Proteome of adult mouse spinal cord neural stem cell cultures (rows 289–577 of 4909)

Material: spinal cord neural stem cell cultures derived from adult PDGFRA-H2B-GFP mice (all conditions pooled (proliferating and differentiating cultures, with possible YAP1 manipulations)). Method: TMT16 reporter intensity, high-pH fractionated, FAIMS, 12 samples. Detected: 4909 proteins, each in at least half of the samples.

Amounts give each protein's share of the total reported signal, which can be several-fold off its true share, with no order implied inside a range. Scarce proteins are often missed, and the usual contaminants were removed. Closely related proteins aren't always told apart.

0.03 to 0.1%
Abcd3 [P55096]; Acaa2 [Q8BWT1]; Acaca [Q5SWU9]; Acad9 [Q8JZN5]; Acadl [P51174]; Acot1 [O55137]; Acox1 [Q9R0H0]; Acsf2 [Q8VCW8]; Acta1/Actc1/Actg2/… [P68134]; Actr3 [Q99JY9].
Adh5 [P28474]; Ahcy [P50247]; Ahcyl1 [Q80SW1]; Ak2 [Q9WTP6]; Akr1a1 [Q9JII6]; Akr1b1 [P45376]; Aldh18a1 [Q9Z110]; Aldh2 [P47738]; Aldh6a1 [Q9EQ20]; Aldh7a1 [Q9DBF1].
Alg2 [Q9DBE8]; Ank2 [Q8C8R3]; Anp32a [O35381]; Ap2a1 [P17426]; Ap2m1 [P84091]; Apex1 [P28352]; Api5 [O35841]; Arcn1 [Q5XJY5]; Arf1/Arf3 [P84078]; Arl8a [Q8VEH3].
Arpc1a [Q9R0Q6]; Arpc2 [Q9CVB6]; Atp5f1c [Q91VR2]; Atp5mg [Q9CPQ8]; Atp5pb [Q9CQQ7]; Atp5po [Q9DB20]; Atp6v1a [P50516]; Atxn10 [P28658]; Basp1 [Q91XV3]; Baz1b [Q9Z277].
Bclaf1 [Q8K019]; Blmh [Q8R016]; Bub3 [Q9WVA3]; Bzw1 [Q9CQC6]; Cad [B2RQC6]; Cap1 [P40124]; Capzb [P47757]; Ccdc88a [Q5SNZ0]; Cct4 [P80315]; Chchd3 [Q9CRB9].
Ckap5 [A2AGT5]; Clasp2 [Q8BRT1]; Clta [O08585]; Cmpk1 [Q9DBP5]; Cnn3 [Q9DAW9]; Copb1 [Q9JIF7]; Copb2 [O55029]; Cox4i1 [P19783]; Crmp1 [P97427]; Cs [Q9CZU6].
Ctbp1 [O88712]; Ctnnd1 [P30999]; Ctsd [P18242]; Cyb5r3 [Q9DCN2]; Cyc1 [Q9D0M3]; Cycs [P62897]; Dars1 [Q922B2]; Dbn1 [Q9QXS6]; Ddah1 [Q9CWS0]; Ddost [O54734].
Ddx17 [Q501J6]; Dld [O08749]; Dnm2 [P39054]; Dpysl4 [O35098]; Dstn [Q9R0P5]; Echs1 [Q8BH95]; Eef1d [P57776]; Eif2s1 [Q6ZWX6]; Eif2s2 [Q99L45]; Eif2s3x [Q9Z0N1].
Eif3b [Q8JZQ9]; Eif3h [Q91WK2]; Eif4a3 [Q91VC3]; Eif4b [Q8BGD9]; Emc1 [Q8C7X2]; Etf1 [Q8BWY3]; Etfa [Q99LC5]; Etfdh [Q921G7]; Fabp5 [Q05816]; Fbl [P35550].
Fermt2 [Q8CIB5]; Fkbp3 [Q62446]; Flnb [Q80X90]; Fubp1 [Q91WJ8]; Fus [P56959]; Fxr1 [Q61584]; G3bp1 [P97855]; Gap43 [P06837]; Gatm [Q9D964]; Gdi1 [P50396].
Get3 [O54984]; Glg1 [Q61543]; Glod4 [Q9CPV4]; Glul [P15105]; Gm2a [Q60648]; Gmps [Q3THK7]; Gnb2 [P62880]; Gpd1 [P13707]; Gpt2 [Q8BGT5]; Gspt1 [Q8R050].
Gtf2i [Q9ESZ8]; H1-0 [P10922]; Hadh [Q61425]; Hcfc1 [Q61191]; Hdlbp [Q8VDJ3]; Hepacam [Q640R3]; Hexa [P29416]; Hist2h2aa1/H2ac20 [Q6GSS7]; Hmgb3 [O54879]; Hmgcs1 [Q8JZK9].
Hnrnpf [Q9Z2X1]; Hnrnph1 [O35737]; Hnrnpll [Q921F4]; Hnrnpul1 [Q8VDM6]; Hspe1 [Q64433]; Hsph1 [Q61699]; Iars1 [Q8BU30]; Ide [Q9JHR7]; Idh3a [Q9D6R2]; Idh3b [Q91VA7].
Ilf3 [Q9Z1X4]; Ipo5 [Q8BKC5]; Itgav [P43406]; Kars1 [Q99MN1]; Khdrbs1 [Q60749]; Klc1 [O88447]; Lamp2 [P17047]; Lars1 [Q8BMJ2]; Lasp1 [Q61792]; Lgals1 [P16045].
Lmna [P48678]; Lrrc59 [Q922Q8]; Map4k4 [P97820]; Mapt [P10637]; Marcksl1 [P28667]; Mfge8 [P21956]; Mpc2 [Q9D023]; Mta2 [Q9R190]; Mtrex [Q9CZU3]; Myl12b/Myl9 [Q3THE2].
Myo6 [Q64331]; Naa15 [Q80UM3]; Nasp [Q99MD9]; Ncald [Q91X97]; Ncoa5 [Q91W39]; Ndufa10 [Q99LC3]; Ndufa9 [Q9DC69]; Ndufs3 [Q9DCT2]; Ndufv1 [Q91YT0]; Nes [Q6P5H2].
Nolc1 [E9Q5C9]; Nop58 [Q6DFW4]; Nsfl1c [Q9CZ44]; Nup98 [Q6PFD9]; Ogdh [Q60597]; Oxct1 [Q9D0K2]; Paics [Q9DCL9]; Pcyox1 [Q9CQF9]; Pdha1 [P35486]; Pdhb [Q9D051].
Pebp1 [P70296]; Pfkm [P47857]; Pfn1 [P62962]; Pgd [Q9DCD0]; Pgrmc1 [O55022]; Phb1 [P67778]; Phgdh [Q61753]; Plaa [P27612]; Polr2b [Q8CFI7]; Por [P37040].
Ppa1 [Q9D819]; Ppm1g [Q61074]; Ppp2ca [P63330]; Ppp6c [Q9CQR6]; Prdx5 [P99029]; Prep [Q9QUR6]; Psma1 [Q9R1P4]; Psma2 [P49722]; Psma3 [O70435]; Psma6 [Q9QUM9].
Psmb3 [Q9R1P1]; Psmc1 [P62192]; Psmc3 [O88685]; Psmc4 [P54775]; Psmc5 [P62196]; Psmd11 [Q8BG32]; Psmd12 [Q9D8W5]; Psmd13 [Q9WVJ2]; Psmd6 [Q99JI4]; Ptbp1 [P17225].
Puf60 [Q3UEB3]; Pura [P42669]; Rab1a [P62821]; Rac1/Rac3/Rac2 [P63001]; Ranbp2 [Q9ERU9]; Ranbp3 [Q9CT10]; Rbm14 [Q8C2Q3]; Rdx [P26043]; Rpl11 [Q9CXW4]; Rpl12 [P35979].
Rpl17 [Q9CPR4]; Rpl19 [P84099]; Rpl21 [O09167]; Rpl23a [P62751]; Rpl28 [P41105]; Rpl32 [P62911]; Rpl35a [O55142]; Rpl37 [Q9D823]; Rpl8 [P62918]; Rpn2 [Q9DBG6].
Rps15 [P62843]; Rps25 [P62852]; Rps28 [P62858]; Rps5 [P97461]; Rps8 [P62242]; Rpsa [P14206]; Rsl1d1 [Q8BVY0]; Rtcb [Q99LF4]; Rtn4 [Q99P72]; RTRAF [Q9CQE8].
Ruvbl2 [Q9WTM5]; Sarnp [Q9D1J3]; Sars1 [P26638]; Sdha [Q8K2B3]; Sec23a [Q01405]; Sec24c [G3X972]; Septin2 [P42208]; Septin7 [O55131]; Septin9 [Q80UG5]; Serpine2 [Q07235].
Set [Q9EQU5]; Sf3b1 [Q99NB9]; Shmt2 [Q9CZN7]; Slc25a12 [Q8BH59]; Slc25a4 [P48962]; Slc3a2 [P10852]; Slc4a4 [O88343]; Smarcc2 [Q6PDG5]; Snrpe [P62305]; Snx3 [O70492].
Sod1 [P08228]; Srsf1 [Q6PDM2]; Ssrp1 [Q08943]; Stmn1 [P54227]; Strap [Q9Z1Z2]; Stt3b [Q3TDQ1]; Sucla2 [Q9Z2I9]; Tagln2 [Q9WVA4]; Tars1 [Q9D0R2]; Tcerg1 [Q8CGF7].
Tcof1 [O08784]; Tjp1 [P39447]; Tmpo [Q61033]; Tnpo1 [Q8BFY9]; Tpm4 [Q6IRU2]; Tpp2 [Q64514]; Tpt1 [P63028]; Tra2b [P62996]; Trap1 [Q9CQN1]; Tubb2a [Q7TMM9].
Txn [P10639]; Txnrd1 [Q9JMH6]; U2af1 [Q9D883]; U2af2 [P26369]; Ubap2l [Q80X50]; Ube2i [P63280]; Uchl1 [Q9R0P9]; Ugp2 [Q91ZJ5]; Uqcrc2 [Q9DB77]; Uqcrq [Q9CQ69].
Usp9x [P70398]; Vapa [Q9WV55]; Vars1 [Q9Z1Q9]; Wdr1 [O88342]; Wdr82 [Q8BFQ4]; Xrn2 [Q9DBR1]; Yars1 [Q91WQ3]; Ywhaq [P68254]; Zmpste24 [Q80W54].